3-Hydroxyglutaric acid

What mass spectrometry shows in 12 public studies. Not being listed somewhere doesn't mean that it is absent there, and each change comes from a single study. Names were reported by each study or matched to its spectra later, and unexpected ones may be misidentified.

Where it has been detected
- blood serum (Homo sapiens) | 2 studies
- blood serum (Mus musculus) | 2 studies
- skeletal muscle (Bos taurus) | 1 study
- melanoma xenograft tumor (Homo sapiens with Mus musculus) | 1 study
- HaCaT cells (Homo sapiens) | 1 study
- HEK293T cells (Homo sapiens) | 1 study
- urine (Homo sapiens) | 1 study
- blood serum (Mus musculus with Bacteroides thetaiotaomicron with Collinsella aerofaciens with Eubacterium rectale with Parabacteroides distasonis with Edwardsiella tarda) | 1 study
- blood serum (Mus musculus with Bacteroides thetaiotaomicron with Collinsella aerofaciens with Eubacterium rectale with Parabacteroides distasonis with Edwardsiella tarda with Clostridium sporogenes) | 1 study
- cecal contents (Mus musculus) | 1 study
- cecal contents (Mus musculus with Eggerthella lenta) | 1 study
- large intestine contents (Mus musculus) | 1 study
- large intestine contents (Mus musculus with Eggerthella lenta) | 1 study
- small intestine contents (Mus musculus) | 1 study
- small intestine contents (Mus musculus with Eggerthella lenta) | 1 study
- feces (Mus musculus) | 1 study

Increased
- 24 h fasted vs fed, both saline-treated — serum of adult male mice — 5.9x (n=4)
- conventional microbiota vs germ-free — cecal contents of adult male Swiss Webster mice — 120x (n=3)
- UQCRC1 knockout vs wild type — human HEK293T cells — 15x (n=6)
- conventional microbiota vs germ-free — urine of adult male Swiss Webster mice — 160x (n=3)

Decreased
- SDHB knockout vs wild type — human HEK293T cells — 1.6x (n=6)